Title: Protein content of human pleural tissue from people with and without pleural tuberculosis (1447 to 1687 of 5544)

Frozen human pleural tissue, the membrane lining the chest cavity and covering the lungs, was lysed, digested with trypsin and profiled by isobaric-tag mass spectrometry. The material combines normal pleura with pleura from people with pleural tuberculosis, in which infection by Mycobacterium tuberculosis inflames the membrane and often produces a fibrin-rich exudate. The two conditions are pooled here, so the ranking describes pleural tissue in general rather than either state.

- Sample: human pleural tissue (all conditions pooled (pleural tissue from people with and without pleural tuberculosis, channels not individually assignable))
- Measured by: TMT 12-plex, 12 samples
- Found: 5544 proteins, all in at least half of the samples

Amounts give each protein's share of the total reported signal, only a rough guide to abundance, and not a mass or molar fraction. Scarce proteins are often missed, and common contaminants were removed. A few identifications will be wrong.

1447. HSD17B12 (Very-long-chain 3-oxoacyl-CoA reductase)	0.019%
1448. TP53BP1 (TP53-binding protein 1)	0.019%
1449. NEMF (Ribosome quality control complex subunit NEMF)	0.019%
1450. PPA1 (Inorganic pyrophosphatase)	0.019%
1451. KIF1B (Kinesin-like protein KIF1B)	0.019%
1452. APPL2 (DCC-interacting protein 13-beta)	0.019%
1453. CYP27A1 (Sterol 26-hydroxylase, mitochondrial)	0.019%
1454. ATP6V1H (V-type proton ATPase subunit H)	0.019%
1455. COG8 (Conserved oligomeric Golgi complex subunit 8)	0.019%
1456. PABPN1 (Polyadenylate-binding protein 2)	0.019%
1457. CC2D1A (Coiled-coil and C2 domain-containing protein 1A)	0.019%
1458. PSMB1 (Proteasome subunit beta type-1)	0.019%
1459. ATAD3A (ATPase family AAA domain-containing protein 3A)	0.019%
1460. PPP6R3 (Serine/threonine-protein phosphatase 6 regulatory subunit 3)	0.019%
1461. PSMC4 (26S proteasome regulatory subunit 6B)	0.019%
1462. ETHE1 (Persulfide dioxygenase ETHE1, mitochondrial)	0.019%
1463. ACTL6A (Actin-like protein 6A)	0.019%
1464. ARHGEF6 (Rho guanine nucleotide exchange factor 6)	0.019%
1465. COPG2 (Coatomer subunit gamma-2)	0.019%
1466. SLFN5 (Schlafen family member 5)	0.019%
1467. PTK7 (Inactive tyrosine-protein kinase 7)	0.019%
1468. CLPX (ATP-dependent clpX-like chaperone, mitochondrial)	0.019%
1469. MAP7D1 (MAP7 domain-containing protein 1)	0.019%
1470. ACSL3 (Fatty acid CoA ligase Acsl3)	0.019%
1471. UBAP2L (Ubiquitin-associated protein 2-like)	0.019%
1472. RAB3GAP1 (Rab3 GTPase-activating protein catalytic subunit)	0.019%
1473. HABP2 (Factor VII-activating protease)	0.019%
1474. TASOR (Protein TASOR)	0.019%
1475. CD14 (Monocyte differentiation antigen CD14)	0.019%
1476. NEXN (Nexilin)	0.019%
1477. SPECC1 (Cytospin-B)	0.019%
1478. PCYOX1 (Prenylcysteine oxidase 1)	0.019%
1479. CERT1 (Ceramide transfer protein)	0.019%
1480. GNS (N-acetylglucosamine-6-sulfatase)	0.019%
1481. RBM14 (RNA-binding protein 14)	0.019%
1482. MAGT1 (Dolichyl-diphosphooligosaccharide--protein glycosyltransferase subunit MAGT1)	0.019%
1483. STXBP2 (Syntaxin-binding protein 2)	0.019%
1484. PDLIM7 (PDZ and LIM domain protein 7)	0.019%
1485. MTSS1 (Protein MTSS 1)	0.019%
1486. ATP2C1 (Calcium-transporting ATPase type 2C member 1)	0.019%
1487. APOBEC3G (DNA dC->dU-editing enzyme APOBEC-3G)	0.019%
1488. MYBBP1A (Myb-binding protein 1A)	0.019%
1489. BGN (Biglycan)	0.019%
1490. GALK1 (Galactokinase)	0.019%
1491. PIP4K2C (Phosphatidylinositol 5-phosphate 4-kinase type-2 gamma)	0.019%
1492. TKFC (Triokinase/FMN cyclase)	0.019%
1493. PSMB4 (Proteasome subunit beta type-4)	0.019%
1494. CRTAP (Cartilage-associated protein)	0.019%
1495. EMC1 (ER membrane protein complex subunit 1)	0.019%
1496. RPL32 (Large ribosomal subunit protein eL32)	0.019%
1497. RBP4 (Retinol-binding protein 4)	0.019%
1498. KIF2A (Kinesin-like protein KIF2A)	0.019%
1499. EIF4B (Eukaryotic translation initiation factor 4B)	0.019%
1500. RAD21 (Double-strand-break repair protein rad21 homolog)	0.019%
1501. PPP4R3A (Serine/threonine-protein phosphatase 4 regulatory subunit 3A)	0.019%
1502. GGCT (Gamma-glutamylcyclotransferase)	0.019%
1503. INF2 (Inverted formin-2)	0.019%
1504. SEC23B (Protein transport protein Sec23B)	0.019%
1505. ITGA6 (Integrin alpha-6)	0.018%
1506. MAVS (Mitochondrial antiviral-signaling protein)	0.018%
1507. COPS4 (COP9 signalosome complex subunit 4)	0.018%
1508. PNN (Pinin)	0.018%
1509. DIP2B (Disco-interacting protein 2 homolog B)	0.018%
1510. MTAP (S-methyl-5'-thioadenosine phosphorylase)	0.018%
1511. STAT2 (Signal transducer and activator of transcription 2)	0.018%
1512. PSMC3 (26S proteasome regulatory subunit 6A)	0.018%
1513. POGLUT3 (Protein O-glucosyltransferase 3)	0.018%
1514. ABHD12 (Lysophosphatidylserine lipase ABHD12)	0.018%
1515. PALLD (Palladin)	0.018%
1516. CHAMP1 (Chromosome alignment-maintaining phosphoprotein 1)	0.018%
1517. UBE4B (Ubiquitin conjugation factor E4 B)	0.018%
1518. ALDH6A1 (Methylmalonate-semialdehyde/malonate-semialdehyde dehydrogenase [acylating], mitochondrial)	0.018%
1519. RMDN3 (Regulator of microtubule dynamics protein 3)	0.018%
1520. TRRAP (Transformation/transcription domain-associated protein)	0.018%
1521. PBXIP1 (Pre-B-cell leukemia transcription factor-interacting protein 1)	0.018%
1522. FETUB (Fetuin-B)	0.018%
1523. ALDH3A2 (Aldehyde dehydrogenase family 3 member A2)	0.018%
1524. GBE1 (1,4-alpha-glucan-branching enzyme)	0.018%
1525. ANKMY2 (Ankyrin repeat and MYND domain-containing protein 2)	0.018%
1526. UBA2 (SUMO-activating enzyme subunit 2)	0.018%
1527. CTPS1 (CTP synthase 1)	0.018%
1528. BUB3 (Mitotic checkpoint protein BUB3)	0.018%
1529. MRPL19 (Large ribosomal subunit protein bL19m)	0.018%
1530. CTSC (Dipeptidyl peptidase 1)	0.018%
1531. RNASEL (2-5A-dependent ribonuclease)	0.018%
1532. MICU1 (Calcium uptake protein 1, mitochondrial)	0.018%
1533. FECH (Ferrochelatase, mitochondrial)	0.018%
1534. GEMIN5 (Gem-associated protein 5)	0.018%
1535. GCC2 (GRIP and coiled-coil domain-containing protein 2)	0.018%
1536. CROCC (Rootletin)	0.018%
1537. IGF2BP2 (Insulin-like growth factor 2 mRNA-binding protein 2)	0.018%
1538. GRIPAP1 (GRIP1-associated protein 1)	0.018%
1539. CHI3L1 (Chitinase-3-like protein 1)	0.018%
1540. H1-4 (Histone H1.4)	0.018%
1541. LCN2 (Neutrophil gelatinase-associated lipocalin)	0.018%
1542. UQCRB (Cytochrome b-c1 complex subunit 7)	0.018%
1543. DHX36 (ATP-dependent DNA/RNA helicase DHX36)	0.018%
1544. HMOX1 (Heme oxygenase 1)	0.018%
1545. DSTN (Destrin)	0.018%
1546. AGT (Angiotensinogen)	0.018%
1547. DOCK4 (Dedicator of cytokinesis protein 4)	0.018%
1548. SEC24A (Protein transport protein Sec24A)	0.018%
1549. HNRNPH1 (Heterogeneous nuclear ribonucleoprotein H)	0.018%
1550. SMARCA2 (SWI/SNF-related matrix-associated actin-dependent regulator of chromatin subfamily A member 2)	0.018%
1551. CRABP2 (Cellular retinoic acid-binding protein 2)	0.018%
1552. RAB11B (Ras-related protein Rab-11B)	0.018%
1553. MAP4K5 (Mitogen-activated protein kinase kinase kinase kinase 5)	0.018%
1554. BZW2 (eIF5-mimic protein 1)	0.018%
1555. FYB1 (FYN-binding protein 1)	0.018%
1556. BRD4 (Bromodomain-containing protein 4)	0.018%
1557. ELAVL1 (ELAV-like protein 1)	0.018%
1558. CDH13 (Cadherin-13)	0.018%
1559. PNPLA6 (Patatin-like phospholipase domain-containing protein 6)	0.018%
1560. STAG2 (Cohesin subunit SA-2)	0.018%
1561. RRAGA (Ras-related GTP-binding protein A)	0.018%
1562. GPX4 (Phospholipid hydroperoxide glutathione peroxidase GPX4)	0.018%
1563. LIMS1 (LIM and senescent cell antigen-like-containing domain protein 1)	0.018%
1564. C2CD5 (C2 domain-containing protein 5)	0.018%
1565. IL1RAP (Interleukin-1 receptor accessory protein)	0.018%
1566. MESD (LRP chaperone MESD)	0.018%
1567. COL15A1 (Collagen alpha-1(XV) chain)	0.018%
1568. UBE2O ((E3-independent) E2 ubiquitin-conjugating enzyme)	0.018%
1569. TRAPPC8 (Trafficking protein particle complex subunit 8)	0.018%
1570. ZMPSTE24 (CAAX prenyl protease 1 homolog)	0.018%
1571. CDC27 (Cell division cycle protein 27 homolog)	0.018%
1572. OGN (Mimecan)	0.018%
1573. HLA-DRA (HLA class II histocompatibility antigen, DR alpha chain)	0.018%
1574. CLCC1 (Chloride channel CLIC-like protein 1)	0.018%
1575. CRKL (Crk-like protein)	0.018%
1576. USP10 (Ubiquitin carboxyl-terminal hydrolase 10)	0.018%
1577. BICD2 (Protein bicaudal D homolog 2)	0.018%
1578. MAN2B1 (Lysosomal alpha-mannosidase)	0.018%
1579. LY75 (Lymphocyte antigen 75)	0.018%
1580. AK4 (Adenylate kinase 4, mitochondrial)	0.018%
1581. NCBP1 (Nuclear cap-binding protein subunit 1)	0.018%
1582. FAM114A2 (Protein FAM114A2)	0.018%
1583. PLEK (Pleckstrin)	0.018%
1584. NANS (N-acetylneuraminate-9-phosphate synthase)	0.018%
1585. DNAJC7 (DnaJ homolog subfamily C member 7)	0.018%
1586. GMPR2 (GMP reductase 2)	0.018%
1587. ALDH16A1 (Aldehyde dehydrogenase family 16 member A1)	0.018%
1588. JUP (Junction plakoglobin)	0.018%
1589. FAH (Fumarylacetoacetase)	0.018%
1590. PLD3 (5'-3' exonuclease PLD3)	0.018%
1591. NT5C2 (Cytosolic purine 5'-nucleotidase)	0.018%
1592. TNPO2 (Transportin-2)	0.018%
1593. CLINT1 (Clathrin interactor 1)	0.018%
1594. SH3GLB1 (Endophilin-B1)	0.018%
1595. TMEM43 (Transmembrane protein 43)	0.018%
1596. SPTLC2 (Serine palmitoyltransferase 2)	0.018%
1597. TACC1 (Transforming acidic coiled-coil-containing protein 1)	0.018%
1598. HNMT (Histamine N-methyltransferase)	0.018%
1599. DHRS4 (Dehydrogenase/reductase SDR family member 4)	0.018%
1600. NSFL1C (NSFL1 cofactor p47)	0.018%
1601. SRPRB (Signal recognition particle receptor subunit beta)	0.017%
1602. APOL2 (Apolipoprotein L2)	0.017%
1603. BIN1 (Myc box-dependent-interacting protein 1)	0.017%
1604. NECAP2 (Adaptin ear-binding coat-associated protein 2)	0.017%
1605. RASAL3 (RAS protein activator like-3)	0.017%
1606. ADH1B (All-trans-retinol dehydrogenase [NAD(+)] ADH1B)	0.017%
1607. PRPSAP2 (Phosphoribosyl pyrophosphate synthase-associated protein 2)	0.017%
1608. LOXL2 (Lysyl oxidase homolog 2)	0.017%
1609. CCDC47 (PAT complex subunit CCDC47)	0.017%
1610. IGHV1-69 (Immunoglobulin heavy variable 1-69)	0.017%
1611. TPM3 (Tropomyosin alpha-3 chain)	0.017%
1612. BAG3 (BAG family molecular chaperone regulator 3)	0.017%
1613. RNASE3 (Eosinophil cationic protein)	0.017%
1614. RAP1B (Ras-related protein Rap-1b)	0.017%
1615. PRPF31 (U4/U6 small nuclear ribonucleoprotein Prp31)	0.017%
1616. ADD1 (Alpha-adducin)	0.017%
1617. PTGS1 (Prostaglandin G/H synthase 1)	0.017%
1618. TBC1D9B (TBC1 domain family member 9B)	0.017%
1619. PDHA1 (Pyruvate dehydrogenase E1 component subunit alpha, somatic form, mitochondrial)	0.017%
1620. ACSF3 (Malonate--CoA ligase ACSF3, mitochondrial)	0.017%
1621. CHMP1B (Charged multivesicular body protein 1b)	0.017%
1622. HSDL2 (Hydroxysteroid dehydrogenase-like protein 2)	0.017%
1623. NPC2 (NPC intracellular cholesterol transporter 2)	0.017%
1624. TRIM22 (E3 ubiquitin-protein ligase TRIM22)	0.017%
1625. TMED5 (Transmembrane emp24 domain-containing protein 5)	0.017%
1626. PDCD4 (Programmed cell death protein 4)	0.017%
1627. ZFR (Zinc finger RNA-binding protein)	0.017%
1628. MYH11 (Myosin-11)	0.017%
1629. CA2 (Carbonic anhydrase 2)	0.017%
1630. ARHGAP17 (Rho GTPase-activating protein 17)	0.017%
1631. ORM2 (Alpha-1-acid glycoprotein 2)	0.017%
1632. IDH3A (Isocitrate dehydrogenase [NAD] subunit alpha, mitochondrial)	0.017%
1633. CA3 (Carbonic anhydrase 3)	0.017%
1634. AGO2 (Protein argonaute-2)	0.017%
1635. GIMAP5 (GTPase IMAP family member 5)	0.017%
1636. TPD52L2 (Tumor protein D54)	0.017%
1637. RPS6KA3 (Ribosomal protein S6 kinase alpha-3)	0.017%
1638. WDR3 (WD repeat-containing protein 3)	0.017%
1639. IVD (Isovaleryl-CoA dehydrogenase, mitochondrial)	0.017%
1640. PPP1R9B (Neurabin-2)	0.017%
1641. ACOT9 (Acyl-coenzyme A thioesterase 9, mitochondrial)	0.017%
1642. UBE2V1 (Ubiquitin-conjugating enzyme E2 variant 1)	0.017%
1643. NCK1 (SH2/SH3 adapter protein NCK1)	0.017%
1644. MOSPD2 (Motile sperm domain-containing protein 2)	0.017%
1645. RUFY3 (Protein RUFY3)	0.017%
1646. CCZ1B (Vacuolar fusion protein CCZ1 homolog B)	0.017%
1647. TBCE (Tubulin-specific chaperone E)	0.017%
1648. TMED9 (Transmembrane emp24 domain-containing protein 9)	0.017%
1649. UBE2L3 (Ubiquitin-conjugating enzyme E2 L3)	0.017%
1650. COG3 (Conserved oligomeric Golgi complex subunit 3)	0.017%
1651. SEC22B (Vesicle-trafficking protein SEC22b)	0.017%
1652. DDX27 (Probable ATP-dependent RNA helicase DDX27)	0.017%
1653. GOT1 (Aspartate aminotransferase, cytoplasmic)	0.017%
1654. NMT1 (Glycylpeptide N-tetradecanoyltransferase 1)	0.017%
1655. CPPED1 (Serine/threonine-protein phosphatase CPPED1)	0.017%
1656. BIN2 (Bridging integrator 2)	0.017%
1657. RPL17 (Large ribosomal subunit protein uL22)	0.017%
1658. SURF4 (Surfeit locus protein 4)	0.017%
1659. GSK3B (Glycogen synthase kinase-3 beta)	0.017%
1660. LILRB1 (Leukocyte immunoglobulin-like receptor subfamily B member 1)	0.017%
1661. EFL1 (Elongation factor-like GTPase 1)	0.017%
1662. TCEA1 (Transcription elongation factor A protein 1)	0.017%
1663. PDP1 ([Pyruvate dehydrogenase [acetyl-transferring]]-phosphatase 1, mitochondrial)	0.017%
1664. ATP6V1E1 (V-type proton ATPase subunit E 1)	0.017%
1665. RASA1 (Ras GTPase-activating protein 1)	0.017%
1666. CCDC6 (Coiled-coil domain-containing protein 6)	0.017%
1667. SF3A1 (Splicing factor 3A subunit 1)	0.017%
1668. PPWD1 (Peptidylprolyl isomerase domain and WD repeat-containing protein 1)	0.017%
1669. STAT5A (Signal transducer and activator of transcription 5A)	0.017%
1670. CAMK1D (Calcium/calmodulin-dependent protein kinase type 1D)	0.017%
1671. AIMP1 (Aminoacyl tRNA synthase complex-interacting multifunctional protein 1)	0.017%
1672. COPS2 (COP9 signalosome complex subunit 2)	0.017%
1673. KRT7 (Keratin, type II cytoskeletal 7)	0.017%
1674. THBS3 (Thrombospondin-3)	0.017%
1675. PTPN2 (Tyrosine-protein phosphatase non-receptor type 2)	0.017%
1676. GNPAT (Dihydroxyacetone phosphate acyltransferase)	0.017%
1677. PPFIA1 (Liprin-alpha-1)	0.017%
1678. DCTN2 (Dynactin subunit 2)	0.017%
1679. SCPEP1 (Retinoid-inducible serine carboxypeptidase)	0.017%
1680. SKP1 (S-phase kinase-associated protein 1)	0.017%
1681. COG7 (Conserved oligomeric Golgi complex subunit 7)	0.017%
1682. ABLIM1 (Actin-binding LIM protein 1)	0.017%
1683. CD109 (CD109 antigen)	0.017%
1684. NHERF1 (Na(+)/H(+) exchange regulatory cofactor NHE-RF1)	0.017%
1685. TOMM40 (Mitochondrial import receptor subunit TOM40 homolog)	0.017%
1686. FUCA1 (Tissue alpha-L-fucosidase)	0.017%
1687. ASH2L (Set1/Ash2 histone methyltransferase complex subunit ASH2)	0.017%